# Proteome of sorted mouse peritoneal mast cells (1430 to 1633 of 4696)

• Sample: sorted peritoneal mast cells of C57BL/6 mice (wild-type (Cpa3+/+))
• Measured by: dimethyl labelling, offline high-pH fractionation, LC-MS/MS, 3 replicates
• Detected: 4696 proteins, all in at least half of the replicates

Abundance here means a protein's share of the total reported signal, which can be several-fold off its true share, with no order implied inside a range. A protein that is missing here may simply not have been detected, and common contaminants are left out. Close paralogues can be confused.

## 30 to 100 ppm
• Abcd1, ATP-binding cassette sub-family D member 1
• Abi1, Abl interactor 1
• Acap2, Arf-GAP with coiled-coil, ANK repeat and PH domain-containing protein 2
• Acbd3, Golgi resident protein GCP60
• Acot9/Acot10, Acyl-coenzyme A thioesterase 9, mitochondrial
• Adgre1, Adhesion G protein-coupled receptor E1
• Afg3l2, Mitochondrial inner membrane m-AAA protease component AFG3L2
• Akr7a2, Aflatoxin B1 aldehyde reductase member 2
• Ampd3, AMP deaminase 3
• Arap2, Arf-GAP with Rho-GAP domain, ANK repeat and PH domain-containing protein 2
• Arfgap2, ADP-ribosylation factor GTPase-activating protein 2
• Arhgap17, Rho GTPase-activating protein 17
• Arhgap4, Rho GTPase activating protein 4
• Armc10, Armadillo repeat-containing protein 10
• As3mt, Arsenite methyltransferase
• Asah1, Acid ceramidase
• Ass1, Argininosuccinate synthase
• Atad3a, ATPase family AAA domain-containing protein 3A
• Atg4b, Cysteine protease ATG4B
• Babam1, BRISC and BRCA1-A complex member 1
• Bcam, Basal cell adhesion molecule
• Bin1, Myc box-dependent-interacting protein 1
• Brcc3, Lys-63-specific deubiquitinase BRCC36
• C1qa, Complement C1q subcomponent subunit A
• C1qc, Complement C1q subcomponent subunit C
• Cad, Multifunctional protein CAD
• Camk1, Calcium/calmodulin-dependent protein kinase type 1
• Casp1, Caspase-1
• Cbfb, Core-binding factor subunit beta
• Ccdc22, Coiled-coil domain-containing protein 22
• Ccdc47, PAT complex subunit CCDC47
• Cd300ld3, CMRF35-like molecule 3
• Cd34, Hematopoietic progenitor cell antigen CD34
• Cdc5l, Cell division cycle 5-like protein
• Cfh, Complement factor H
• Chtop, Chromatin target of PRMT1 protein
• Ckap5, Cytoskeleton-associated protein 5
• Clpp, ATP-dependent Clp protease proteolytic subunit, mitochondrial
• Cnpy3, Protein canopy homolog 3
• Cpsf2, Cleavage and polyadenylation specificity factor subunit 2
• Crat, Carnitine O-acetyltransferase
• Cst3, Cystatin-C
• Cstf2, Cleavage stimulation factor subunit 2
• Cul5, Cullin-5
• Cuta, Protein CutA
• Cyc1, Cytochrome c1, heme protein, mitochondrial
• Dab2, Disabled homolog 2
• Ddx18, ATP-dependent RNA helicase DDX18
• Ddx19a, ATP-dependent RNA helicase DDX19A
• Ddx42, ATP-dependent RNA helicase DDX42
• Dhdh, Trans-1,2-dihydrobenzene-1,2-diol dehydrogenase
• Dhfr, Dihydrofolate reductase
• Dnajc3, DnaJ homolog subfamily C member 3
• Dock10, Dedicator of cytokinesis protein 10
• Dok3, Docking protein 3
• Dync1li1, Cytoplasmic dynein 1 light intermediate chain 1
• Ech1, Delta(3,5)-Delta(2,4)-dienoyl-CoA isomerase, mitochondrial
• Eci2, Enoyl-CoA delta isomerase 2
• Eef1e1, Eukaryotic translation elongation factor 1 epsilon-1
• Eif3g, Eukaryotic translation initiation factor 3 subunit G
• Eif3k, Eukaryotic translation initiation factor 3 subunit K
• Eif4e, Eukaryotic translation initiation factor 4E
• Eif4g2, Eukaryotic translation initiation factor 4 gamma 2
• Eif5b, Eukaryotic translation initiation factor 5B
• Eif6, Eukaryotic translation initiation factor 6
• Ethe1, Persulfide dioxygenase ETHE1, mitochondrial
• Exoc3, Exocyst complex component 3
• Fam107b, Protein FAM107B
• Fdxr, NADPH:adrenodoxin oxidoreductase, mitochondrial
• Fen1, Flap endonuclease 1
• Fkbp5, Peptidyl-prolyl cis-trans isomerase FKBP5
• Fkbp8, Peptidyl-prolyl cis-trans isomerase FKBP8
• Fxr1, RNA-binding protein FXR1
• Gar1, H/ACA ribonucleoprotein complex subunit 1
• Glipr2, Golgi-associated plant pathogenesis-related protein 1
• Gm14391, Predicted gene 14391
• Gripap1, GRIP1-associated protein 1
• Gxylt1, Glucoside xylosyltransferase 1
• Hal, Histidine ammonia-lyase
• Hdc, Histidine decarboxylase
• Hgsnat, Heparan-alpha-glucosaminide N-acetyltransferase
• Hibadh, 3-hydroxyisobutyrate dehydrogenase, mitochondrial
• Hibch, 3-hydroxyisobutyryl-CoA hydrolase, mitochondrial
• Hk2, Hexokinase-2
• Hmgcl, Hydroxymethylglutaryl-CoA lyase, mitochondrial
• Hmgn5, High mobility group nucleosome-binding domain-containing protein 5
• Hnrnpdl, Heterogeneous nuclear ribonucleoprotein D-like
• Huwe1, E3 ubiquitin-protein ligase HUWE1
• Ilk, Scaffold protein ILK
• Ipo7, Importin-7
• Ist1, IST1 homolog
• Itgb7, Integrin beta-7
• Itprid2, Protein ITPRID2
• Jak1, Tyrosine-protein kinase JAK1
• Klc1, Kinesin light chain 1
• Lasp1, LIM and SH3 domain protein 1
• Lpcat2, Lysophosphatidylcholine acyltransferase 2
• Lrpap1, Alpha-2-macroglobulin receptor-associated protein
• Lrrfip2, Leucine-rich repeat flightless-interacting protein 2
• Lsm2, U6 snRNA-associated Sm-like protein LSm2
• Lsm6, U6 snRNA-associated Sm-like protein LSm6
• Ltbp1, Latent-transforming growth factor beta-binding protein 1
• Lztfl1, Leucine zipper transcription factor-like protein 1
• Magt1, Dolichyl-diphosphooligosaccharide--protein glycosyltransferase subunit MAGT1
• Mapk3, Mitogen-activated protein kinase 3
• Mecr, Enoyl-[acyl-carrier-protein] reductase, mitochondrial
• Mrpl41, Large ribosomal subunit protein mL41
• Ms4a1, B-lymphocyte antigen CD20
• Muc13, Mucin-13
• Myo5a, Unconventional myosin-Va
• Naa15, N-alpha-acetyltransferase 15, NatA auxiliary subunit
• Naca, Nascent polypeptide-associated complex subunit alpha
• Napg, Gamma-soluble NSF attachment protein
• Naxe, NAD(P)H-hydrate epimerase
• Ndst2, Bifunctional heparan sulfate N-deacetylase/N-sulfotransferase 2
• Ndufa7, NADH dehydrogenase [ubiquinone] 1 alpha subcomplex subunit 7
• Ndufa9, NADH dehydrogenase [ubiquinone] 1 alpha subcomplex subunit 9, mitochondrial
• Ndufb10, NADH dehydrogenase [ubiquinone] 1 beta subcomplex subunit 10
• Ndufs4, NADH dehydrogenase [ubiquinone] iron-sulfur protein 4, mitochondrial
• Ndufv2, NADH dehydrogenase [ubiquinone] flavoprotein 2, mitochondrial
• Nme4, Nucleoside diphosphate kinase, mitochondrial
• Nomo1, BOS complex subunit NOMO1
• Npepl1, Probable aminopeptidase NPEPL1
• Nt5c, 5'(3')-deoxyribonucleotidase, cytosolic type
• Nudt21, Cleavage and polyadenylation specificity factor subunit 5
• Nup214, Nuclear pore complex protein Nup214
• Nup98, Nuclear pore complex protein Nup98-Nup96
• Pacs1, Phosphofurin acidic cluster sorting protein 1
• Parp3, Protein mono-ADP-ribosyltransferase PARP3
• Pds5a, Sister chromatid cohesion protein PDS5 homolog A
• Pfas, Phosphoribosylformylglycinamidine synthase
• Pfdn2, Prefoldin subunit 2
• Pfkl, ATP-dependent 6-phosphofructokinase, liver type
• Pgm3, Phosphoacetylglucosamine mutase
• Plbd2, Putative phospholipase B-like 2
• Plin3, Perilipin-3
• Ppm1a, Protein phosphatase 1A
• Ppp1r18, Phostensin
• Ppp2r2a, Serine/threonine-protein phosphatase 2A 55 kDa regulatory subunit B alpha isoform
• Ppp6c, Serine/threonine-protein phosphatase 6 catalytic subunit
• Prdm2, PR domain zinc finger protein 2
• Prpf3, U4/U6 small nuclear ribonucleoprotein Prp3
• Prpf4, U4/U6 small nuclear ribonucleoprotein Prp4
• Prrc2a, Protein PRRC2A
• Psip1, PC4 and SFRS1-interacting protein
• Psmb9, Proteasome subunit beta type-9
• Psmd4, 26S proteasome non-ATPase regulatory subunit 4
• Psmd8, 26S proteasome non-ATPase regulatory subunit 8
• Psmd9, 26S proteasome non-ATPase regulatory subunit 9
• Ptgr3, Prostaglandin reductase-3
• Pycr3, Pyrroline-5-carboxylate reductase 3
• Pym1, Partner of Y14 and mago
• Rab11fip5, Rab11 family-interacting protein 5
• Rab3d, Ras-related protein Rab-3D
• Rbm12, RNA-binding protein 12
• Rbp1, Retinol-binding protein 1
• Rcn2, Reticulocalbin-2
• Rdx, Radixin
• Rela, Transcription factor p65
• Rmdn1, Regulator of microtubule dynamics protein 1
• Rps15, Small ribosomal subunit protein uS19
• Rps24, Small ribosomal subunit protein eS24
• Rps26, Small ribosomal subunit protein eS26
• Rps28, Small ribosomal subunit protein eS28
• RTRAF, RNA transcription, translation and transport factor protein
• Safb, Scaffold attachment factor B1
• Sar1a, Small COPII coat GTPase SAR1A
• Sec23b, Protein transport protein Sec23B
• Sec61b, Protein transport protein Sec61 subunit beta
• Serpina1e, Alpha-1-antitrypsin 1-5
• Serpinc1, Antithrombin-III
• Sgta, Small glutamine-rich tetratricopeptide repeat-containing protein alpha
• Sh3bgrl, Adapter Sh3bgrl
• Skp1, S-phase kinase-associated protein 1
• Slc25a13, Electrogenic aspartate/glutamate antiporter SLC25A13, mitochondrial
• Slc2a6, Solute carrier family 2, facilitated glucose transporter member 6
• Smarcd2, SWI/SNF-related matrix-associated actin-dependent regulator of chromatin subfamily D member 2
• Smchd1, Structural maintenance of chromosomes flexible hinge domain-containing protein 1
• Snw1, SNW domain-containing protein 1
• Spg21, Maspardin
• Sptlc2, Serine palmitoyltransferase 2
• Srp54, Signal recognition particle subunit SRP54
• Strn, Striatin
• Strn3, Striatin-3
• Sytl3, Synaptotagmin-like protein 3
• Tacc1, Transforming acidic coiled-coil-containing protein 1
• Tbca, Tubulin-specific chaperone A
• Timm44, Mitochondrial import inner membrane translocase subunit TIM44
• Tm9sf2, Transmembrane 9 superfamily member 2
• Tnfaip8, Tumor necrosis factor alpha-induced protein 8
• Tomm34, Mitochondrial import receptor subunit TOM34
• Trap1, Heat shock protein 75 kDa, mitochondrial
• Tubb6, Tubulin beta-6 chain
• Txndc17, Thioredoxin domain-containing protein 17
• U2af2, Splicing factor U2AF 65 kDa subunit
• Uap1, UDP-N-acetylhexosamine pyrophosphorylase
• Uqcrfs1, Cytochrome b-c1 complex subunit Rieske, mitochondrial
• Usp39, Ubiquitin carboxyl-terminal hydrolase 39
• Vamp7, Vesicle-associated membrane protein 7
• Vps36, Vacuolar protein-sorting-associated protein 36
• Wdr44, WD repeat-containing protein 44
• Xrn2, 5'-3' exoribonuclease 2
• Ylpm1, YLP motif-containing protein 1
• Zmpste24, CAAX prenyl protease 1 homolog